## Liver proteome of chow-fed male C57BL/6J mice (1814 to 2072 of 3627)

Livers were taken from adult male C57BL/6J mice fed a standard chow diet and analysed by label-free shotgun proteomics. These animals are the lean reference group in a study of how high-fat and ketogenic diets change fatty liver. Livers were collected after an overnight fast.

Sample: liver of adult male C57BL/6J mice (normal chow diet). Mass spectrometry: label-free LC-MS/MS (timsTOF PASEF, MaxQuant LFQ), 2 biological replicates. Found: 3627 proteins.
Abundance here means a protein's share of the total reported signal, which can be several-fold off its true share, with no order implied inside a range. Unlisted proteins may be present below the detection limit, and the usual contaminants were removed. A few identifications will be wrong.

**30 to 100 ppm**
Abhd11, sn-1-specific diacylglycerol lipase ABHD11
Acot2, Acyl-coenzyme A thioesterase 2, mitochondrial
Acot7, Cytosolic acyl coenzyme A thioester hydrolase
Afmid, Kynurenine formamidase
Anp32b, Acidic leucine-rich nuclear phosphoprotein 32 family member B
Api5, Apoptosis inhibitor 5
Apoa5, Apolipoprotein A-V
Arpc5l, Actin-related protein 2/3 complex subunit 5-like protein
Atp13a1, Endoplasmic reticulum transmembrane helix translocase
Atp6v1e1, V-type proton ATPase subunit E 1
Btd, Biotinidase
Btf3, Transcription factor BTF3
Ca14, Carbonic anhydrase 14
Cask, Peripheral plasma membrane protein CASK
Ccs, Copper chaperone for superoxide dismutase
Cnn3, Calponin-3
Cops7a, COP9 signalosome complex subunit 7a
Coq3, Ubiquinone biosynthesis O-methyltransferase, mitochondrial
Cr1l, Complement component receptor 1-like protein
Csrp3, Cysteine and glycine-rich protein 3
Cul3, Cullin-3
Czib, CXXC motif containing zinc binding protein
Dcaf8, DDB1- and CUL4-associated factor 8
Ddx46, Probable ATP-dependent RNA helicase DDX46
Dmd, Dystrophin
Eif2s3y, Eukaryotic translation initiation factor 2 subunit 3, Y-linked
Epn1, Epsin-1
Fetub, Fetuin-B
Fkbp15, FK506-binding protein 15
Gpx3, Glutathione peroxidase 3
Hexb, Beta-hexosaminidase subunit beta
Hmbs, Porphobilinogen deaminase
Itih1, Inter-alpha-trypsin inhibitor heavy chain H1
Klc4, Kinesin light chain 4
Kpna1, Importin subunit alpha-5
Lpcat3, Lysophospholipid acyltransferase 5
Mmaa, Methylmalonic aciduria type A homolog, mitochondrial
Mrpl1, Large ribosomal subunit protein uL1m
Mrps2, Small ribosomal subunit protein uS2m
Mrps5, Small ribosomal subunit protein uS5m
Naa10/Naa11, N-alpha-acetyltransferase 10
Nae1, NEDD8-activating enzyme E1 regulatory subunit
Ndufb3, NADH dehydrogenase [ubiquinone] 1 beta subcomplex subunit 3
Nme3, Nucleoside diphosphate kinase 3
Pcbd2, Pterin-4-alpha-carbinolamine dehydratase 2
Pcmt1, Protein-L-isoaspartate(D-aspartate) O-methyltransferase
Pex6, Peroxisomal ATPase PEX6
Pir, Pirin
Plbd2, Putative phospholipase B-like 2
Prkaca, cAMP-dependent protein kinase catalytic subunit alpha
Prkag1, 5'-AMP-activated protein kinase subunit gamma-1
Puf60, Poly(U)-binding-splicing factor PUF60
Rab5c, Ras-related protein Rab-5C
Rabggta, Geranylgeranyl transferase type-2 subunit alpha
Rigi, Antiviral innate immune response receptor RIG-I
Sec16a, Protein transport protein Sec16A
Sec23ip, SEC23-interacting protein
Slc25a16, Solute carrier family 25 member 16
Smc3, Structural maintenance of chromosomes protein 3
Snap23, Synaptosomal-associated protein 23
Sugt1, Protein SGT1 homolog
Syap1, Synapse-associated protein 1
Synrg, Synergin gamma
Taok3, Serine/threonine-protein kinase TAO3
Tmem97, Sigma intracellular receptor 2
Ubxn4, UBX domain-containing protein 4
Ugt1a2, UDP-glucuronosyltransferase 1-2
Umps, Uridine 5'-monophosphate synthase
Usp10, Ubiquitin carboxyl-terminal hydrolase 10
Usp4, Ubiquitin carboxyl-terminal hydrolase 4
Vps4b, Vacuolar protein sorting-associated protein 4B
Xpnpep1, Xaa-Pro aminopeptidase 1

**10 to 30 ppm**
Abcb10, ATP-binding cassette sub-family B member 10, mitochondrial
Acsl4, Long-chain-fatty-acid--CoA ligase 4
Acyp1, Acylphosphatase-1
Adprs, ADP-ribosylhydrolase ARH3
Adss1, Adenylosuccinate synthetase isozyme 1
Agfg2, Arf-GAP domain and FG repeat-containing protein 2
Akr1b8, Aldose reductase-related protein 2
Amy2a5, Pancreatic alpha-amylase 2a5
Ankfy1, Rabankyrin-5
Ap3b1, AP-3 complex subunit beta-1
Apip, Methylthioribulose-1-phosphate dehydratase
Aspscr1, Tether containing UBX domain for GLUT4
Atp2b1, Plasma membrane calcium-transporting ATPase 1
Azgp1, Zinc-alpha-2-glycoprotein
Baiap2l1, BAR/IMD domain-containing adapter protein 2-like 1
Bgn, Biglycan
Bub3, Mitotic checkpoint protein BUB3
C2cd2, C2 domain-containing protein 2
Cab39, Calcium-binding protein 39
Cad, Multifunctional protein CAD
Capns1, Calpain small subunit 1
Ccar1, Cell division cycle and apoptosis regulator protein 1
Ccdc22, Coiled-coil domain-containing protein 22
Cd36, Platelet glycoprotein 4
Cdk5rap3, CDK5 regulatory subunit-associated protein 3
Cdkn2aip, CDKN2A-interacting protein
Cdo1, Cysteine dioxygenase type 1
Cds2, Phosphatidate cytidylyltransferase 2
Chchd4, Mitochondrial intermembrane space import and assembly protein 40
Chil3, Chitinase-like protein 3
Chp1, Calcineurin B homologous protein 1
Ciapin1, Anamorsin
Clec4f, C-type lectin domain family 4 member F
Clta, Clathrin light chain A
Cmah, Cytidine monophosphate-N-acetylneuraminic acid hydroxylase
Col18a1, Collagen alpha-1(XVIII) chain
Cops3, COP9 signalosome complex subunit 3
Coro1a, Coronin-1A
Cpsf6, Cleavage and polyadenylation specificity factor subunit 6
Creld2, Protein disulfide isomerase Creld2
Crk, Adapter molecule crk
Ctsl, Procathepsin L
Cyp39a1, 24-hydroxycholesterol 7-alpha-hydroxylase
Dag1, Dystroglycan 1
Dctn3, Dynactin subunit 3
Ddrgk1, DDRGK domain-containing protein 1
Denr, Density-regulated protein
Derl1, Derlin-1
Dhcr24, Delta(24)-sterol reductase
Dhrs7b, Dehydrogenase/reductase SDR family member 7B
Diaph1, Protein diaphanous homolog 1
Dnajb4, DnaJ homolog subfamily B member 4
Dnajc11, DnaJ homolog subfamily C member 11
Dync1li1, Cytoplasmic dynein 1 light intermediate chain 1
Emc8, ER membrane protein complex subunit 8
Epb41l2, Band 4.1-like protein 2
Ergic1, Endoplasmic reticulum-Golgi intermediate compartment protein 1
Erlin2, Erlin-2
Ewsr1, RNA-binding protein EWS
F9, Coagulation factor IX
Fads2, Acyl-CoA 6-desaturase
Fbxo22, F-box only protein 22
Flii, Protein flightless-1 homolog
Flot2, Flotillin-2
Galk2, N-acetylgalactosamine kinase
Galns, N-acetylgalactosamine-6-sulfatase
Gas2, Growth arrest-specific protein 2
Gba1, Lysosomal acid glucosylceramidase
Ggcx, Vitamin K-dependent gamma-carboxylase
Golga2, Golgin subfamily A member 2
Gps1, COP9 signalosome complex subunit 1
H1-1, Histone H1.1
Hexa, Beta-hexosaminidase subunit alpha
Hgs, Hepatocyte growth factor-regulated tyrosine kinase substrate
Hpn, Serine protease hepsin
Ifi35, Interferon-induced 35 kDa protein homolog
Ighg1, Ig gamma-1 chain C region secreted form
Igkc, Immunoglobulin kappa constant
Il6st, Interleukin-6 receptor subunit beta
Ilf2, Interleukin enhancer-binding factor 2
Ilf3, Interleukin enhancer-binding factor 3
Ilvbl, 2-hydroxyacyl-CoA lyase 2
Itga1, Integrin alpha-1
Khdrbs1, KH domain-containing, RNA-binding, signal transduction-associated protein 1
Kpna3, Importin subunit alpha-4
Larp1, La-related protein 1
Lbr, Delta(14)-sterol reductase LBR
Ldah, Lipid droplet-associated hydrolase
Lrba, Lipopolysaccharide-responsive and beige-like anchor protein
Lrrfip1, Leucine-rich repeat flightless-interacting protein 1
Lyrm4, LYR motif-containing protein 4
Mapk1, Mitogen-activated protein kinase 1
Mapre1, Microtubule-associated protein RP/EB family member 1
Mospd2, Motile sperm domain-containing protein 2
Mrps31, Small ribosomal subunit protein mS31
Mrps35, Small ribosomal subunit protein mS35
Mta2, Metastasis-associated protein MTA2
Mvk, Mevalonate kinase
Mycbp, c-Myc-binding protein
Myo10, Unconventional myosin-X
Naa15, N-alpha-acetyltransferase 15, NatA auxiliary subunit
Naa50, N-alpha-acetyltransferase 50
Nceh1, Neutral cholesterol ester hydrolase 1
Ndrg1, Protein NDRG1
Ndufa3, NADH dehydrogenase [ubiquinone] 1 alpha subcomplex subunit 3
Ndufaf2, NADH dehydrogenase [ubiquinone] 1 alpha subcomplex assembly factor 2
Ndufaf3, NADH dehydrogenase [ubiquinone] 1 alpha subcomplex assembly factor 3
Nhlrc2, NHL repeat-containing protein 2
Nhp2, H/ACA ribonucleoprotein complex subunit 2
Nif3l1, NIF3-like protein 1
Nmi, N-myc-interactor
Nqo1, NAD(P)H dehydrogenase [quinone] 1
Nt5c3a, Cytosolic 5'-nucleotidase 3A
Nudt2, Bis(5'-nucleosyl)-tetraphosphatase [asymmetrical]
Nup210, Nuclear pore membrane glycoprotein 210
Os9, Protein OS-9
P06330, Ig heavy chain V region AC38 205.12
Pafah1b2, Platelet-activating factor acetylhydrolase IB subunit alpha2
Parp1, Poly [ADP-ribose] polymerase 1
Pdap1, 28 kDa heat- and acid-stable phosphoprotein
Pdcd5, Programmed cell death protein 5
Pdcd6, Programmed cell death protein 6
Pdk2, [Pyruvate dehydrogenase (acetyl-transferring)] kinase isozyme 2, mitochondrial
Pds5a, Sister chromatid cohesion protein PDS5 homolog A
Pex11a, Peroxisomal membrane protein 11A
Pex16, Peroxisomal membrane protein PEX16
Pgm2, Phosphopentomutase
Phkb, Phosphorylase b kinase regulatory subunit beta
Phkg2, Phosphorylase b kinase gamma catalytic chain, liver/testis isoform
Pitpna, Phosphatidylinositol transfer protein alpha isoform
Pla2g6, 85/88 kDa calcium-independent phospholipase A2
Pld3, 5'-3' exonuclease PLD3
Pml, Protein PML
Ppp1cb, Serine/threonine-protein phosphatase PP1-beta catalytic subunit
Prcp, Lysosomal Pro-X carboxypeptidase
Prkaa2, 5'-AMP-activated protein kinase catalytic subunit alpha-2
Prpf40a, Pre-mRNA-processing factor 40 homolog A
Psmd8, 26S proteasome non-ATPase regulatory subunit 8
Ptbp3, Polypyrimidine tract-binding protein 3
Ptges2, Prostaglandin E synthase 2
Ptpn11, Tyrosine-protein phosphatase non-receptor type 11
Purb, Transcriptional regulator protein Pur-beta
Rab8a, Ras-related protein Rab-8A
Rbbp4, Histone-binding protein RBBP4
Rbm25, RNA-binding protein 25
Rbp1, Retinol-binding protein 1
Rsu1, Ras suppressor protein 1
Rtn4ip1, NAD(P)H oxidoreductase RTN4IP1, mitochondrial
Safb, Scaffold attachment factor B1
Scamp1, Secretory carrier-associated membrane protein 1
Sdsl, Serine dehydratase-like
Sec16b, Protein transport protein Sec16B
Sec61g, Protein transport protein Sec61 subunit gamma
Sel1l, Protein sel-1 homolog 1
Sepsecs, O-phosphoseryl-tRNA(Sec) selenium transferase
Serpinf2, Alpha-2-antiplasmin
Serping1, Plasma protease C1 inhibitor
Sf1, Splicing factor 1
Sf3a3, Splicing factor 3A subunit 3
Shtn1, Shootin-1
Slc25a21, Mitochondrial 2-oxodicarboxylate carrier
Slc25a23, Mitochondrial adenyl nucleotide antiporter SLC25A23
Slirp, SRA stem-loop-interacting RNA-binding protein, mitochondrial
Smu1, WD40 repeat-containing protein SMU1
Spag9, C-Jun-amino-terminal kinase-interacting protein 4
Spcs3, Signal peptidase complex subunit 3
Sphk2, Sphingosine kinase 2
Srp9, Signal recognition particle 9 kDa protein
Srsf3, Serine/arginine-rich splicing factor 3
Synj2bp, Synaptojanin-2-binding protein
Tbrg4, FAST kinase domain-containing protein 4
Them4, Acyl-coenzyme A thioesterase THEM4
Tial1, Nucleolysin TIAR
Timm17b, Mitochondrial import inner membrane translocase subunit Tim17-B
Timm23, Mitochondrial import inner membrane translocase subunit Tim23
Tm9sf3, Transmembrane 9 superfamily member 3
Tmed4, Transmembrane emp24 domain-containing protein 4
Trnt1, CCA tRNA nucleotidyltransferase 1, mitochondrial
U2af1, Splicing factor U2AF 35 kDa subunit
Uba2, SUMO-activating enzyme subunit 2
Ube4a, Ubiquitin conjugation factor E4 A
Uchl5, Ubiquitin carboxyl-terminal hydrolase isozyme L5
Vav2, Guanine nucleotide exchange factor VAV2
Vps13c, Intermembrane lipid transfer protein VPS13C
Vps26b, Vacuolar protein sorting-associated protein 26B
Xpnpep3, Xaa-Pro aminopeptidase 3
Zc3h15, Zinc finger CCCH domain-containing protein 15